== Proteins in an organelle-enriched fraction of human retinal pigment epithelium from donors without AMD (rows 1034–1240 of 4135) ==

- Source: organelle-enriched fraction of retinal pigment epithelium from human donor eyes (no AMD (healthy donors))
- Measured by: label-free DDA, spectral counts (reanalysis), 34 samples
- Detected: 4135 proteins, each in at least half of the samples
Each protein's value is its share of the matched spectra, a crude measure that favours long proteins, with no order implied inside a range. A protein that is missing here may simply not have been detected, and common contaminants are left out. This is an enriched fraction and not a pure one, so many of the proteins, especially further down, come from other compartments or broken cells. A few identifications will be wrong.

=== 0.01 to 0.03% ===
Gene name	Description	Usual location
ABHD3	Phospholipase ABHD3	membrane
ACADS	Short-chain specific acyl-CoA dehydrogenase, mitochondrial	mitochondrion
ACAT2	Acetyl-CoA acetyltransferase, cytosolic	cytoplasm and cytosol
ADAM10	Disintegrin and metalloproteinase domain-containing protein 10	cell membrane and Golgi
ADAM9	Disintegrin and metalloproteinase domain-containing protein 9	cell membrane and secreted
ADAR	Double-stranded RNA-specific adenosine deaminase	cytoplasm and nucleus
AIMP2	Aminoacyl tRNA synthase complex-interacting multifunctional protein 2	cytoplasm and cytosol
AKR1A1	Aldo-keto reductase family 1 member A1	cytoplasm and cytosol
ALDH5A1	Succinate-semialdehyde dehydrogenase, mitochondrial	mitochondrion
AP3M1	AP-3 complex subunit mu-1	Golgi and cytoplasmic vesicle membrane
ARF6	ADP-ribosylation factor 6	cytoplasm and cytosol
ARHGDIA	Rho GDP-dissociation inhibitor 1	cytoplasm
ARL6IP1	ADP-ribosylation factor-like protein 6-interacting protein 1	endomembrane system and endoplasmic reticulum
ARPC2	Actin-related protein 2/3 complex subunit 2	cytoplasm and cytoskeleton
ARSD	Arylsulfatase D	lysosome
ATP5ME	ATP synthase F(0) complex subunit e, mitochondrial	mitochondrion
ATP6AP2	Renin receptor	endoplasmic reticulum and lysosome
ATP6V0A2	V-type proton ATPase 116 kDa subunit a 2	cell membrane and endosome membrane
AUH	Methylglutaconyl-CoA hydratase, mitochondrial	mitochondrion
BCL2L13	Bcl-2-like protein 13	mitochondrion and nucleus
CAMLG	Guided entry of tail-anchored proteins factor CAMLG	endoplasmic reticulum
CAP1	Adenylyl cyclase-associated protein 1	cell membrane
CAPZA2	F-actin-capping protein subunit alpha-2	
CAPZB	F-actin-capping protein subunit beta	cytoplasm and cytoskeleton
CHCHD6	MICOS complex subunit MIC25	mitochondrion
CHP1	Calcineurin B homologous protein 1	nucleus and cytoplasm
CKAP5	Cytoskeleton-associated protein 5	cytoplasm and cytoskeleton
CLCN4	H(+)/Cl(-) exchange transporter 4	early endosome membrane and late endosome membrane
CLINT1	Clathrin interactor 1	cytoplasm and perinuclear region
CLTRN	Collectrin	cell membrane
CNN3	Calponin-3	
CORO2B	Coronin-2B	cytoplasm and cytoskeleton
COTL1	Coactosin-like protein	cytoplasm and cytoskeleton
CPT1C	Palmitoyl thioesterase CPT1C	cell projection and dendrite
CRTAP	Cartilage-associated protein	secreted and extracellular space
CSTB	Cystatin-B	cytoplasm and nucleus
CTTN	Src substrate cortactin	cytoplasm and cytoskeleton
CYP2U1	Cytochrome P450 2U1	endoplasmic reticulum and microsome membrane
DDB1	DNA damage-binding protein 1	cytoplasm and nucleus
DDRGK1	DDRGK domain-containing protein 1	endoplasmic reticulum
DDX5	Probable ATP-dependent RNA helicase DDX5	nucleus and nucleolus
DECR2	Peroxisomal 2,4-dienoyl-CoA reductase [(3E)-enoyl-CoA-producing]	peroxisome
DHODH	Dihydroorotate dehydrogenase (quinone), mitochondrial	mitochondrion
DNAJA1	DnaJ homolog subfamily A member 1	membrane and cytoplasm
DOCK5	Dedicator of cytokinesis protein 5	cytoplasm and cell membrane
DPYSL2	Dihydropyrimidinase-related protein 2	cytoplasm and cytosol
EFEMP1	EGF-containing fibulin-like extracellular matrix protein 1	secreted and extracellular space
EIF4G2	Eukaryotic translation initiation factor 4 gamma 2	
EMC3	ER membrane protein complex subunit 3	endoplasmic reticulum
EMC7	Endoplasmic reticulum membrane protein complex subunit 7	endoplasmic reticulum
EPB41L2	Band 4.1-like protein 2	cytoplasm and cytoskeleton
ESYT2	Extended synaptotagmin-2	cell membrane and endoplasmic reticulum
FADS1	Acyl-CoA (8-3)-desaturase	endoplasmic reticulum and mitochondrion
FARP2	FERM, ARHGEF and pleckstrin domain-containing protein 2	
FBXL20	F-box/LRR-repeat protein 20	cytoplasm
FRZB	Secreted frizzled-related protein 3	secreted
FUT8	Alpha-(1,6)-fucosyltransferase	Golgi
FXR2	RNA-binding protein FXR2	cytoplasm and cytoplasmic ribonucleoprotein granule
FYCO1	FYVE and coiled-coil domain-containing protein 1	cytoplasmic vesicle and autophagosome
GATD3	Glutamine amidotransferase-like class 1 domain-containing protein 3, mitochondrial	mitochondrion
GCDH	Glutaryl-CoA dehydrogenase, mitochondrial	mitochondrion
GDE1	Glycerophosphodiester phosphodiesterase 1	cell membrane and cytoplasmic vesicle membrane
GGA2	ADP-ribosylation factor-binding protein GGA2	Golgi and endosome membrane
GLB1	Beta-galactosidase	lysosome and cytoplasm
GNA11	Guanine nucleotide-binding protein subunit alpha-11	cell membrane and cytoplasm
GOLGA5	Golgin subfamily A member 5	Golgi
GPNMB	Transmembrane glycoprotein NMB	cell membrane and melanosome membrane
GPR143	G-protein coupled receptor 143	melanosome membrane and lysosome
GPSM1	G-protein-signaling modulator 1	cytoplasm and cytosol
GRHPR	Glyoxylate reductase/hydroxypyruvate reductase	
GUCY2D	Retinal guanylyl cyclase 1	photoreceptor outer segment membrane and endoplasmic reticulum
HCCS	Holocytochrome c-type synthase	mitochondrion and membrane
HOMER3	Homer protein homolog 3	cytoplasm and postsynaptic density
HSD17B7	3-keto-steroid reductase/17-beta-hydroxysteroid dehydrogenase 7	endoplasmic reticulum
HSDL1	Inactive hydroxysteroid dehydrogenase-like protein 1	mitochondrion
HYCC1	Hyccin	cytoplasm and cytosol
IMPG2	Interphotoreceptor matrix proteoglycan 2	photoreceptor outer segment membrane and photoreceptor inner segment membrane
KDSR	3-ketodihydrosphingosine reductase	endoplasmic reticulum
KGD4	Alpha-ketoglutarate dehydrogenase component 4	mitochondrion
KYAT3	Kynurenine--oxoglutarate transaminase 3	
LAMP2	Lysosome-associated membrane glycoprotein 2	lysosome and endosome membrane
LAMTOR5	Ragulator complex protein LAMTOR5	lysosome and cytoplasm
LIN7A	Protein lin-7 homolog A	cell membrane and basolateral cell membrane
LMAN2L	VIP36-like protein	endoplasmic reticulum and Golgi
LNPK	Endoplasmic reticulum junction formation protein lunapark	endoplasmic reticulum
LPCAT3	Lysophospholipid acyltransferase 5	endoplasmic reticulum
LRP8	Low-density lipoprotein receptor-related protein 8	cell membrane and secreted
LRRC1	Leucine-rich repeat-containing protein 1	cytoplasm and membrane
LRRC8D	Volume-regulated anion channel subunit LRRC8D	cell membrane and endoplasmic reticulum
LYPLAL1	Lysophospholipase-like protein 1	cytoplasm and cytosol
MAGT1	Dolichyl-diphosphooligosaccharide--protein glycosyltransferase subunit MAGT1	cell membrane and endoplasmic reticulum
MEAK7	MTOR-associated protein MEAK7	membrane and cytoplasm
MGST3	Glutathione S-transferase 3, mitochondrial	mitochondrion
MRPL15	Large ribosomal subunit protein uL15m	mitochondrion
MRPS9	Small ribosomal subunit protein uS9m	mitochondrion
MTARC2	Mitochondrial amidoxime reducing component 2	mitochondrion and peroxisome
MYL12A	Myosin regulatory light chain 12A	
NAGLU	Alpha-N-acetylglucosaminidase	lysosome
NAP1L4	Nucleosome assembly protein 1-like 4	nucleus and cytoplasm
NAPG	Gamma-soluble NSF attachment protein	membrane and Golgi
NAXD	ATP-dependent (S)-NAD(P)H-hydrate dehydratase	mitochondrion
NBEA	Neurobeachin	cytoplasm and membrane
NDUFA5	NADH dehydrogenase [ubiquinone] 1 alpha subcomplex subunit 5	mitochondrion
NDUFA6	NADH dehydrogenase [ubiquinone] 1 alpha subcomplex subunit 6	mitochondrion
NDUFAF4	NADH dehydrogenase [ubiquinone] 1 alpha subcomplex assembly factor 4	mitochondrion and membrane
NDUFB11	NADH dehydrogenase [ubiquinone] 1 beta subcomplex subunit 11, mitochondrial	mitochondrion
NDUFB4	NADH dehydrogenase [ubiquinone] 1 beta subcomplex subunit 4	mitochondrion
NDUFB5	NADH dehydrogenase [ubiquinone] 1 beta subcomplex subunit 5, mitochondrial	mitochondrion
NDUFC2	NADH dehydrogenase [ubiquinone] 1 subunit C2	mitochondrion
NDUFS5	NADH dehydrogenase [ubiquinone] iron-sulfur protein 5	mitochondrion
NIPSNAP2	Protein NipSnap homolog 2	mitochondrion
NME3	Nucleoside diphosphate kinase 3	mitochondrion and cytoplasm
NMNAT1	Nicotinamide/nicotinic acid mononucleotide adenylyltransferase 1	nucleus
NPC2	NPC intracellular cholesterol transporter 2	secreted and endoplasmic reticulum
NT5DC2	5'-nucleotidase domain-containing protein 2	cytoplasm
NUDT19	Acyl-coenzyme A diphosphatase NUDT19	peroxisome
OPCML	Opioid-binding protein/cell adhesion molecule	cell membrane
OPN1MW2	Medium-wave-sensitive opsin 2	cell membrane
OSBPL9	Oxysterol-binding protein-related protein 9	late endosome membrane and Golgi
OXA1L	Mitochondrial inner membrane protein OXA1L	mitochondrion
P0DOX7	Immunoglobulin kappa light chain	secreted and cell membrane
PCMT1	Protein-L-isoaspartate(D-aspartate) O-methyltransferase	cytoplasm and cytosol
PCYOX1L	Prenylcysteine oxidase 1-like	secreted
PFKP	ATP-dependent 6-phosphofructokinase, platelet type	cytoplasm
PIGS	GPI-anchor transamidase component PIGS	endoplasmic reticulum
PITPNM2	Membrane-associated phosphatidylinositol transfer protein 2	endomembrane system
PLCE1	1-phosphatidylinositol 4,5-bisphosphate phosphodiesterase epsilon-1	cytoplasm and cytosol
PLCL1	Inactive phospholipase C-like protein 1	cytoplasm
PLOD1	Procollagen-lysine,2-oxoglutarate 5-dioxygenase 1	rough endoplasmic reticulum membrane
PMPCA	Mitochondrial-processing peptidase subunit alpha	mitochondrion
PNPLA8	Calcium-independent phospholipase A2-gamma	endoplasmic reticulum and mitochondrion
PNPT1	Polyribonucleotide nucleotidyltransferase 1, mitochondrial	cytoplasm and mitochondrion
POFUT1	GDP-fucose protein O-fucosyltransferase 1	endoplasmic reticulum
POFUT2	GDP-fucose protein O-fucosyltransferase 2	endoplasmic reticulum and Golgi
POMT1	Protein O-mannosyl-transferase 1	endoplasmic reticulum
POMT2	Protein O-mannosyl-transferase 2	endoplasmic reticulum
PRKAA1	5'-AMP-activated protein kinase catalytic subunit alpha-1	cytoplasm and nucleus
PRKCQ	Protein kinase C theta type	cytoplasm and cell membrane
PSMD11	26S proteasome non-ATPase regulatory subunit 11	nucleus and cytoplasm
PTGFRN	Prostaglandin F2 receptor negative regulator	endoplasmic reticulum and Golgi
PTPN23	Tyrosine-protein phosphatase non-receptor type 23	nucleus and cytoplasm
PURA	Transcriptional activator protein Pur-alpha	nucleus
RAB1B	Ras-related protein Rab-1B	cytoplasm and membrane
RAB9A	Ras-related protein Rab-9A	cell membrane and endoplasmic reticulum
RAC1	Ras-related C3 botulinum toxin substrate 1	cell membrane and melanosome
REEP5	Receptor expression-enhancing protein 5	endoplasmic reticulum and sarcoplasmic reticulum membrane
RER1	Protein RER1	Golgi
RPL13A	Large ribosomal subunit protein uL13	cytoplasm
RPL18	Large ribosomal subunit protein eL18	cytoplasm and cytosol
RPL27	Large ribosomal subunit protein eL27	cytoplasm and cytosol
RPL32	Large ribosomal subunit protein eL32	cytoplasm
RPS11	Small ribosomal subunit protein uS17	cytoplasm and nucleus
RPS13	Small ribosomal subunit protein uS15	cytoplasm and nucleus
RPS15A	Small ribosomal subunit protein uS8	cytoplasm and nucleus
RPS16	Small ribosomal subunit protein uS9	cytoplasm and nucleus
RPS27A	Ubiquitin-ribosomal protein eS31 fusion protein	cytoplasm and nucleus
RPSA	Small ribosomal subunit protein uS2	cell membrane and cytoplasm
RRAGA	Ras-related GTP-binding protein A	cytoplasm and nucleus
RUVBL1	RuvB-like 1	nucleus and nucleoplasm
SEPTIN2	Septin-2	cytoplasm and cytoskeleton
SEPTIN8	Septin-8	cytoplasm and cytoskeleton
SF3B1	Splicing factor 3B subunit 1	nucleus
SGK3	Serine/threonine-protein kinase Sgk3	cytoplasmic vesicle and early endosome
SKIC2	Superkiller complex protein 2	nucleus and cytoplasm
SLC22A8	Organic anion transporter 3	basolateral cell membrane
SLC25A20	Mitochondrial carnitine/acylcarnitine carrier protein	mitochondrion
SLC27A4	Long-chain fatty acid transport protein 4	endoplasmic reticulum
SLC44A2	Choline transporter-like protein 2	cell membrane and mitochondrion
SLC7A2	Cationic amino acid transporter 2	cell membrane
SLC7A5	Large neutral amino acids transporter small subunit 1	apical cell membrane and cell membrane
SNX5	Sorting nexin-5	endosome and early endosome
SOAT1	Sterol O-acyltransferase 1	endoplasmic reticulum
SORBS2	Sorbin and SH3 domain-containing protein 2	cytoplasm and perinuclear region
SPARC	SPARC	secreted and extracellular space
SPTLC1	Serine palmitoyltransferase 1	endoplasmic reticulum
SQSTM1	Sequestosome-1	cytoplasmic vesicle and autophagosome
SRP68	Signal recognition particle subunit SRP68	cytoplasm and nucleus
SRP72	Signal recognition particle subunit SRP72	cytoplasm and endoplasmic reticulum
SSBP1	Single-stranded DNA-binding protein, mitochondrial	mitochondrion
ST13	Hsc70-interacting protein	cytoplasm
ST6GALNAC2	Alpha-N-acetylgalactosaminide alpha-2,6-sialyltransferase 2	Golgi
STX4	Syntaxin-4	cell membrane and cell projection
STX5	Syntaxin-5	endoplasmic reticulum and Golgi
STX8	Syntaxin-8	membrane
SYVN1	E3 ubiquitin-protein ligase synoviolin	endoplasmic reticulum
SZT2	KICSTOR complex protein SZT2	lysosome and peroxisome
TAP1	Antigen peptide transporter 1	endoplasmic reticulum
TIMM44	Mitochondrial import inner membrane translocase subunit TIM44	mitochondrion
TMEM120A	Transmembrane protein 120A	cell membrane and nucleus
TMEM126A	Transmembrane protein 126A	mitochondrion
TMT1B	Thiol S-methyltransferase TMT1B	endoplasmic reticulum and lipid droplet
TOP2B	DNA topoisomerase 2-beta	nucleus and nucleolus
TOR1AIP1	Torsin-1A-interacting protein 1	nucleus
TRAPPC9	Trafficking protein particle complex subunit 9	Golgi and endoplasmic reticulum
TSG101	Tumor susceptibility gene 101 protein	cytoplasm and early endosome membrane
TUBB4A	Tubulin beta-4A chain	cytoplasm and cytoskeleton
UQCRH	Cytochrome b-c1 complex subunit 6, mitochondrial	mitochondrion
USP30	Ubiquitin carboxyl-terminal hydrolase 30	mitochondrion
VPS45	Vacuolar protein sorting-associated protein 45	Golgi and endosome membrane
VPS4A	Vacuolar protein sorting-associated protein 4A	late endosome membrane and midbody
VTI1B	Vesicle transport through interaction with t-SNAREs homolog 1B	early endosome membrane and late endosome membrane
WDFY1	WD repeat and FYVE domain-containing protein 1	early endosome
WDR37	WD repeat-containing protein 37	cytoplasm and nucleus
WDR7	WD repeat-containing protein 7	
XRCC6	X-ray repair cross-complementing protein 6	nucleus and chromosome
ZFPL1	Zinc finger protein-like 1	Golgi
ZZEF1	Zinc finger ZZ-type and EF-hand domain-containing protein 1	